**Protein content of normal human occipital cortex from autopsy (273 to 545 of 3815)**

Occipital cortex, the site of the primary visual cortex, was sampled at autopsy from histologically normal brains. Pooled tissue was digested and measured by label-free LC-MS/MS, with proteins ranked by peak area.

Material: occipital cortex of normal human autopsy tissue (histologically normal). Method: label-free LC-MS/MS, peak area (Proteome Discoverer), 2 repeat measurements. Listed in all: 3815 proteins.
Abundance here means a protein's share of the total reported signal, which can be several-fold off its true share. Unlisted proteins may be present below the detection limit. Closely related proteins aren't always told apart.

- Potassium-transporting ATPase alpha chain 1 (ATP4A) — 590 ppm
- Galectin-1 (LGALS1) — 580 ppm
- ATP synthase peripheral stalk subunit b, mitochondrial (ATP5PB) — 580 ppm
- Beta-soluble NSF attachment protein (NAPB) — 580 ppm
- Poly(rC)-binding protein 1 (PCBP1) — 580 ppm
- Electrogenic aspartate/glutamate antiporter SLC25A12, mitochondrial (SLC25A12) — 570 ppm
- Secernin-1 (SCRN1) — 560 ppm
- Heat shock protein 105 kDa (HSPH1) — 560 ppm
- Cytochrome c oxidase subunit NDUFA4 (NDUFA4) — 560 ppm
- 4-aminobutyrate aminotransferase, mitochondrial (ABAT) — 550 ppm
- Synaptosomal-associated protein 25 (SNAP25) — 550 ppm
- Plasma membrane calcium-transporting ATPase 4 (ATP2B4) — 550 ppm
- F-box only protein 2 (FBXO2) — 550 ppm
- Alpha-synuclein (SNCA) — 550 ppm
- Xaa-Pro aminopeptidase 3 (XPNPEP3) — 540 ppm, found in 1 of 2
- Hsc70-interacting protein (ST13) — 540 ppm
- Ras-related C3 botulinum toxin substrate 2 (RAC2) — 540 ppm
- Cytochrome c oxidase subunit 6B1 (COX6B1) — 530 ppm
- Mitochondrial 2-oxoglutarate/malate carrier protein (SLC25A11) — 530 ppm
- Transketolase (TKT) — 530 ppm
- Tubulin alpha chain-like 3 (TUBAL3) — 530 ppm
- Synaptophysin (SYP) — 530 ppm
- ATP synthase F(1) complex subunit gamma, mitochondrial (ATP5F1C) — 520 ppm
- ATP synthase F(0) complex subunit g, mitochondrial (ATP5MG) — 520 ppm
- Cytochrome c1, heme protein, mitochondrial (CYC1) — 520 ppm
- Microtubule-associated protein 2 (MAP2) — 520 ppm
- Hexokinase-2 (HK2) — 510 ppm
- Ras-related C3 botulinum toxin substrate 1 (RAC1) — 500 ppm
- Rho GDP-dissociation inhibitor 1 (ARHGDIA) — 500 ppm
- Sarcoplasmic/endoplasmic reticulum calcium ATPase 2 (ATP2A2) — 500 ppm
- N(G),N(G)-dimethylarginine dimethylaminohydrolase 1 (DDAH1) — 500 ppm
- Complexin-2 (CPLX2) — 490 ppm
- Protein S100-B (S100B) — 490 ppm
- Microtubule-associated protein 1A (MAP1A) — 490 ppm
- Succinate-semialdehyde dehydrogenase, mitochondrial (ALDH5A1) — 480 ppm
- Elongation factor 1-beta (EEF1B2) — 480 ppm
- Leukocyte surface antigen CD47 (CD47) — 480 ppm
- Creatine kinase S-type, mitochondrial (CKMT2) — 470 ppm
- Plasma membrane calcium-transporting ATPase 3 (ATP2B3) — 470 ppm
- Microtubule-associated protein 6 (MAP6) — 470 ppm
- Endoplasmin (HSP90B1) — 470 ppm
- Prostaglandin E synthase 3 (PTGES3) — 470 ppm
- Reticulon-4 (RTN4) — 470 ppm
- Macrophage migration inhibitory factor (MIF) — 460 ppm
- AP-2 complex subunit beta (AP2B1) — 460 ppm
- Succinate--CoA ligase [ADP/GDP-forming] subunit alpha, mitochondrial (SUCLG1) — 460 ppm
- Septin-8 (SEPTIN8) — 460 ppm
- Septin-11 (SEPTIN11) — 450 ppm
- Acetyl-CoA acetyltransferase, mitochondrial (ACAT1) — 450 ppm
- Cytoplasmic dynein 1 heavy chain 1 (DYNC1H1) — 440 ppm
- Stathmin (STMN1) — 440 ppm
- Protein-L-isoaspartate(D-aspartate) O-methyltransferase (PCMT1) — 440 ppm
- Septin-2 (SEPTIN2) — 440 ppm
- Prohibitin-2 (PHB2) — 440 ppm
- Pyruvate dehydrogenase E1 component subunit beta, mitochondrial (PDHB) — 440 ppm
- V-type proton ATPase subunit d 1 (ATP6V0D1) — 430 ppm
- Puromycin-sensitive aminopeptidase (NPEPPS) — 430 ppm
- AP-2 complex subunit alpha-2 (AP2A2) — 430 ppm
- Ras-related C3 botulinum toxin substrate 3 (RAC3) — 430 ppm
- Dihydropyrimidinase-related protein 3 (DPYSL3) — 430 ppm
- Sarcoplasmic/endoplasmic reticulum calcium ATPase 3 (ATP2A3) — 430 ppm
- Glutathione S-transferase Mu 2 (GSTM2) — 420 ppm
- Receptor-type tyrosine-protein phosphatase zeta (PTPRZ1) — 420 ppm
- Stress-induced-phosphoprotein 1 (STIP1) — 420 ppm
- Heterogeneous nuclear ribonucleoprotein H (HNRNPH1) — 420 ppm
- Amino acid transporter heavy chain SLC3A2 (SLC3A2) — 420 ppm
- Dihydrolipoyl dehydrogenase, mitochondrial (DLD) — 420 ppm
- Gelsolin (GSN) — 410 ppm
- Ubiquitin-conjugating enzyme E2 D2 (UBE2D2) — 410 ppm, found in 1 of 2
- Pyridoxal kinase (PDXK) — 410 ppm
- Heterogeneous nuclear ribonucleoprotein H2 (HNRNPH2) — 410 ppm
- AP-2 complex subunit alpha-1 (AP2A1) — 400 ppm
- Succinate--CoA ligase [ADP-forming] subunit beta, mitochondrial (SUCLA2) — 400 ppm
- Ankyrin-2 (ANK2) — 400 ppm
- Poly(rC)-binding protein 3 (PCBP3) — 400 ppm
- Septin-5 (SEPTIN5) — 400 ppm
- Tyrosine-protein phosphatase non-receptor type substrate 1 (SIRPA) — 390 ppm
- Sorcin (SRI) — 390 ppm
- NADH dehydrogenase [ubiquinone] 1 alpha subcomplex subunit 9, mitochondrial (NDUFA9) — 390 ppm
- Heterogeneous nuclear ribonucleoproteins A2/B1 (HNRNPA2B1) — 390 ppm
- Prohibitin 1 (PHB1) — 390 ppm
- Serine/threonine-protein phosphatase 2A catalytic subunit alpha isoform (PPP2CA) — 390 ppm
- Alpha-aminoadipic semialdehyde dehydrogenase (ALDH7A1) — 390 ppm
- Microtubule-associated protein tau (MAPT) — 390 ppm
- Ubiquitin thioesterase OTUB1 (OTUB1) — 390 ppm
- Heat shock 70 kDa protein 4 (HSPA4) — 380 ppm
- Adenosine 5'-monophosphoramidase HINT1 (HINT1) — 380 ppm
- Mitogen-activated protein kinase 1 (MAPK1) — 380 ppm
- Sodium/potassium-transporting ATPase subunit beta-2 (ATP1B2) — 380 ppm
- Plectin (PLEC) — 380 ppm
- Annexin A5 (ANXA5) — 380 ppm
- NADH dehydrogenase [ubiquinone] flavoprotein 2, mitochondrial (NDUFV2) — 380 ppm
- Large ribosomal subunit protein uL14 (RPL23) — 380 ppm
- Rho-related GTP-binding protein RhoC (RHOC) — 370 ppm
- Transforming protein RhoA (RHOA) — 370 ppm
- Dihydrolipoyllysine-residue acetyltransferase component of pyruvate dehydrogenase complex, mitochondrial (DLAT) — 370 ppm
- Hyaluronan and proteoglycan link protein 2 (HAPLN2) — 370 ppm
- Dihydropyrimidinase (DPYS) — 370 ppm, found in 1 of 2
- Contactin-associated protein 1 (CNTNAP1) — 370 ppm
- AP-2 complex subunit mu (AP2M1) — 370 ppm
- Glutaminase kidney isoform, mitochondrial (GLS) — 370 ppm
- S-phase kinase-associated protein 1 (SKP1) — 370 ppm
- Neurogranin (NRGN) — 370 ppm
- Serine/threonine-protein phosphatase 2A catalytic subunit beta isoform (PPP2CB) — 360 ppm
- CDGSH iron-sulfur domain-containing protein 1 (CISD1) — 360 ppm
- Glutathione S-transferase omega-1 (GSTO1) — 360 ppm
- Adenylate kinase isoenzyme 1 (AK1) — 360 ppm
- Cytochrome b-c1 complex subunit 9 (UQCR10) — 360 ppm
- NADH dehydrogenase [ubiquinone] flavoprotein 1, mitochondrial (NDUFV1) — 360 ppm
- Calnexin (CANX) — 360 ppm
- Sideroflexin-1 (SFXN1) — 360 ppm
- NAD(P) transhydrogenase, mitochondrial (NNT) — 350 ppm
- Methylmalonate-semialdehyde/malonate-semialdehyde dehydrogenase [acylating], mitochondrial (ALDH6A1) — 350 ppm
- Transitional endoplasmic reticulum ATPase (VCP) — 350 ppm
- Clusterin (CLU) — 350 ppm
- Heat shock 70 kDa protein 4L (HSPA4L) — 350 ppm
- V-type proton ATPase subunit H (ATP6V1H) — 340 ppm
- Glutathione S-transferase 3, mitochondrial (MGST3) — 340 ppm
- Septin-4 (SEPTIN4) — 340 ppm
- Glutathione S-transferase Mu 5 (GSTM5) — 340 ppm
- Clathrin light chain B (CLTB) — 340 ppm
- Succinyl-CoA:3-ketoacid coenzyme A transferase 1, mitochondrial (OXCT1) — 340 ppm
- Fumarate hydratase, mitochondrial (FH) — 340 ppm
- Electrogenic aspartate/glutamate antiporter SLC25A13, mitochondrial (SLC25A13) — 340 ppm
- Mitogen-activated protein kinase 3 (MAPK3) — 340 ppm
- Guanine nucleotide-binding protein G(q) subunit alpha (GNAQ) — 340 ppm
- Platelet-derived growth factor receptor beta (PDGFRB) — 330 ppm
- Platelet-derived growth factor receptor alpha (PDGFRA) — 330 ppm
- Mast/stem cell growth factor receptor Kit (KIT) — 330 ppm
- Thymosin beta-4 (TMSB4X) — 330 ppm
- ATP-dependent 6-phosphofructokinase, muscle type (PFKM) — 330 ppm
- Brevican core protein (BCAN) — 330 ppm
- Succinate dehydrogenase [ubiquinone] flavoprotein subunit, mitochondrial (SDHA) — 330 ppm
- Alpha-centractin (ACTR1A) — 330 ppm
- Gamma-synuclein (SNCG) — 330 ppm
- Large ribosomal subunit protein P2 (RPLP2) — 330 ppm
- Eukaryotic initiation factor 4A-II (EIF4A2) — 330 ppm
- Thiol S-methyltransferase TMT1A (TMT1A) — 330 ppm
- Haptoglobin (HP) — 330 ppm
- Band 4.1-like protein 1 (EPB41L1) — 320 ppm
- Cytochrome c oxidase subunit 6C (COX6C) — 320 ppm, found in 1 of 2
- Cytosolic acyl coenzyme A thioester hydrolase (ACOT7) — 320 ppm
- NADH dehydrogenase [ubiquinone] iron-sulfur protein 2, mitochondrial (NDUFS2) — 320 ppm
- Microtubule-associated protein RP/EB family member 3 (MAPRE3) — 320 ppm
- Cytochrome c oxidase subunit 7A1, mitochondrial (COX7A1) — 320 ppm
- T-complex protein 1 subunit theta (CCT8) — 320 ppm
- Cell cycle exit and neuronal differentiation protein 1 (CEND1) — 320 ppm
- MICOS complex subunit MIC60 (IMMT) — 320 ppm
- Heterogeneous nuclear ribonucleoprotein D0 (HNRNPD) — 320 ppm
- Solute carrier family 12 member 5 (SLC12A5) — 320 ppm
- Ubiquitin-conjugating enzyme E2 N (UBE2N) — 310 ppm
- Myc box-dependent-interacting protein 1 (BIN1) — 310 ppm
- Delta-1-pyrroline-5-carboxylate dehydrogenase, mitochondrial (ALDH4A1) — 310 ppm
- WD repeat-containing protein 1 (WDR1) — 310 ppm
- Dihydrolipoyllysine-residue succinyltransferase component of 2-oxoglutarate dehydrogenase complex, mitochondrial (DLST) — 310 ppm
- Cell adhesion molecule 3 (CADM3) — 310 ppm
- Endophilin-A1 (SH3GL2) — 310 ppm
- Protein S100-A1 (S100A1) — 310 ppm
- Neuronal growth regulator 1 (NEGR1) — 310 ppm
- Beta-adducin (ADD2) — 310 ppm
- Neuronal cell adhesion molecule (NRCAM) — 310 ppm
- Ras-related protein Rab-7a (RAB7A) — 300 ppm
- Cell adhesion molecule 2 (CADM2) — 300 ppm
- GTP-binding nuclear protein Ran (RAN) — 300 ppm
- Cell division control protein 42 homolog (CDC42) — 300 ppm
- Amyloid-beta precursor protein (APP) — 300 ppm
- Cathepsin D (CTSD) — 300 ppm
- Small ubiquitin-related modifier 3 (SUMO3) — 300 ppm
- Small ubiquitin-related modifier 2 (SUMO2) — 300 ppm
- Heterogeneous nuclear ribonucleoproteins C1/C2 (HNRNPC) — 300 ppm
- D-3-phosphoglycerate dehydrogenase (PHGDH) — 300 ppm
- Transaldolase (TALDO1) — 300 ppm
- Alpha-soluble NSF attachment protein (NAPA) — 300 ppm
- Transgelin-3 (TAGLN3) — 300 ppm
- Adenosylhomocysteinase (AHCY) — 290 ppm
- Inositol monophosphatase 1 (IMPA1) — 290 ppm
- Adenylyl cyclase-associated protein 1 (CAP1) — 290 ppm
- ATP-dependent 6-phosphofructokinase, platelet type (PFKP) — 290 ppm
- Isocitrate dehydrogenase [NAD] subunit gamma, mitochondrial (IDH3G) — 290 ppm
- Eukaryotic translation initiation factor 4H (EIF4H) — 290 ppm
- Syntaxin-1A (STX1A) — 280 ppm
- Myosin light polypeptide 6 (MYL6) — 280 ppm
- Glyoxylate reductase/hydroxypyruvate reductase (GRHPR) — 280 ppm
- Aldo-keto reductase family 1 member B1 (AKR1B1) — 280 ppm
- Dynactin subunit 2 (DCTN2) — 280 ppm
- Histone H1.4 (H1-4) — 280 ppm
- Histone H1.3 (H1-3) — 280 ppm
- Platelet-activating factor acetylhydrolase IB subunit alpha2 (PAFAH1B2) — 280 ppm
- Neuronal membrane glycoprotein M6-b (GPM6B) — 280 ppm
- Aquaporin-4 (AQP4) — 280 ppm
- T-complex protein 1 subunit beta (CCT2) — 280 ppm
- Transcriptional activator protein Pur-alpha (PURA) — 280 ppm
- Cytochrome b-c1 complex subunit 8 (UQCRQ) — 280 ppm
- NADH dehydrogenase [ubiquinone] 1 alpha subcomplex subunit 5 (NDUFA5) — 280 ppm
- V-type proton ATPase subunit B, kidney isoform (ATP6V1B1) — 270 ppm
- T-complex protein 1 subunit zeta (CCT6A) — 270 ppm
- Neurocan core protein (NCAN) — 270 ppm
- Keratin, type II cytoskeletal 4 (KRT4) — 270 ppm
- Keratin, type II cytoskeletal 80 (KRT80) — 270 ppm
- Limbic system-associated membrane protein (LSAMP) — 270 ppm
- Cytochrome c (CYCS) — 270 ppm
- Synaptotagmin-2 (SYT2) — 270 ppm
- Guanine nucleotide-binding protein G(I)/G(S)/G(O) subunit gamma-2 (GNG2) — 270 ppm
- Heterogeneous nuclear ribonucleoprotein A/B (HNRNPAB) — 270 ppm
- Large ribosomal subunit protein P1 (RPLP1) — 270 ppm
- Enoyl-CoA hydratase, mitochondrial (ECHS1) — 260 ppm
- Ubiquitin-fold modifier 1 (UFM1) — 260 ppm
- T-complex protein 1 subunit gamma (CCT3) — 260 ppm
- Stathmin-2 (STMN2) — 260 ppm
- Endophilin-A2 (SH3GL1) — 260 ppm
- Neuronal-specific septin-3 (SEPTIN3) — 260 ppm
- T-complex protein 1 subunit alpha (TCP1) — 260 ppm
- Actin-related protein 3 (ACTR3) — 260 ppm
- Fibrinogen gamma chain (FGG) — 260 ppm
- Histone H3.2 (H3C15) — 260 ppm, found in 1 of 2
- Histone H3.3 (H3-3A) — 260 ppm, found in 1 of 2
- Nidogen-1 (NID1) — 260 ppm
- NADH dehydrogenase [ubiquinone] 1 alpha subcomplex subunit 12 (NDUFA12) — 260 ppm
- Splicing factor, proline- and glutamine-rich (SFPQ) — 260 ppm
- Nucleoside diphosphate kinase A (NME1) — 260 ppm
- Choline transporter-like protein 1 (SLC44A1) — 250 ppm
- Reticulon-1 (RTN1) — 250 ppm
- Cytochrome c oxidase subunit 7C, mitochondrial (COX7C) — 250 ppm, found in 1 of 2
- AP-1 complex subunit beta-1 (AP1B1) — 250 ppm
- Protein-arginine deiminase type-2 (PADI2) — 250 ppm
- Beta-centractin (ACTR1B) — 250 ppm
- Dynamin-1-like protein (DNM1L) — 250 ppm
- cAMP-dependent protein kinase type II-beta regulatory subunit (PRKAR2B) — 250 ppm
- Actin-related protein 2/3 complex subunit 4 (ARPC4) — 250 ppm
- F-actin-capping protein subunit alpha-2 (CAPZA2) — 250 ppm
- ProSAAS (PCSK1N) — 240 ppm
- Disks large homolog 4 (DLG4) — 240 ppm
- NADH dehydrogenase [ubiquinone] 1 beta subcomplex subunit 4 (NDUFB4) — 240 ppm
- Guanine nucleotide-binding protein G(z) subunit alpha (GNAZ) — 240 ppm
- Cullin-associated NEDD8-dissociated protein 1 (CAND1) — 240 ppm
- Pyruvate dehydrogenase E1 component subunit alpha, somatic form, mitochondrial (PDHA1) — 240 ppm
- 2,4-dienoyl-CoA reductase [(3E)-enoyl-CoA-producing], mitochondrial (DECR1) — 240 ppm
- NADH dehydrogenase [ubiquinone] 1 alpha subcomplex subunit 10, mitochondrial (NDUFA10) — 240 ppm
- Fibrinogen beta chain (FGB) — 240 ppm
- Synaptojanin-1 (SYNJ1) — 240 ppm
- Nucleoside diphosphate kinase B (NME2) — 240 ppm
- Profilin-2 (PFN2) — 240 ppm
- Protein disulfide-isomerase A3 (PDIA3) — 240 ppm
- Ribonuclease inhibitor (RNH1) — 240 ppm
- Protein NipSnap homolog 2 (NIPSNAP2) — 240 ppm
- Septin-10 (SEPTIN10) — 240 ppm
- Neuroplastin (NPTN) — 240 ppm
- Phosphoglucomutase-1 (PGM1) — 230 ppm
- ATP synthase F(0) complex subunit e, mitochondrial (ATP5ME) — 230 ppm
- Matrin-3 (MATR3) — 230 ppm
- Mitochondrial carrier homolog 2 (MTCH2) — 230 ppm
- Myelin-associated glycoprotein (MAG) — 230 ppm
- Acyl-coenzyme A thioesterase 13 (ACOT13) — 230 ppm
- Protein kinase C alpha type (PRKCA) — 230 ppm
- Adenylyl cyclase-associated protein 2 (CAP2) — 230 ppm
- Phosphatidylinositol 5-phosphate 4-kinase type-2 alpha (PIP4K2A) — 230 ppm
- Destrin (DSTN) — 230 ppm
- Electron transfer flavoprotein subunit beta (ETFB) — 230 ppm
- NADH dehydrogenase [ubiquinone] 1 alpha subcomplex subunit 2 (NDUFA2) — 230 ppm
- Immunoglobulin heavy constant gamma 1 (IGHG1) — 230 ppm
- Vesicle-associated membrane protein-associated protein B/C (VAPB) — 230 ppm
- Ezrin (EZR) — 230 ppm
- Eukaryotic initiation factor 4A-I (EIF4A1) — 220 ppm
- GTPase KRas (KRAS) — 220 ppm
- Ras-related protein Rab-2B (RAB2B) — 220 ppm
- Ras-related protein Rab-2A (RAB2A) — 220 ppm
- Heterogeneous nuclear ribonucleoprotein A1 (HNRNPA1) — 220 ppm
- Glycerol-3-phosphate dehydrogenase, mitochondrial (GPD2) — 220 ppm
- Ketimine reductase mu-crystallin (CRYM) — 220 ppm
- CD59 glycoprotein (CD59) — 220 ppm
- Rho-related GTP-binding protein RhoQ (RHOQ) — 220 ppm
- Microtubule-associated protein 1 light chain 3 beta 2 (MAP1LC3B2) — 220 ppm
- Metallothionein-1G (MT1G) — 220 ppm